== SNX18 – Sorting nexin in Equus caballus ==

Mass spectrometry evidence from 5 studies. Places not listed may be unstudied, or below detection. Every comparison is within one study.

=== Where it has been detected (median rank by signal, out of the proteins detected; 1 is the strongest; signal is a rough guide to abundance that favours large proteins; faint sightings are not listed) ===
  deep digital flexor tendon [rank 1400 of 3900 (1 study)]
  myofibroblasts [rank 1300 of 3200 (1 study)]
  articular cartilage [rank 1200 of 3000 (1 study)]
  superficial digital flexor tendon [rank 1500 of 4600 (1 study)]
  common digital extensor tendon [rank 1500 of 3800 (1 study)]
  left atrium [rank 1500 of 2500 (1 study)]
  right atrium [rank 3000 of 4800 (1 study)]
  left ventricle [rank 2900 of 4500 (1 study)]
  right ventricle [rank 3000 of 4600 (1 study)]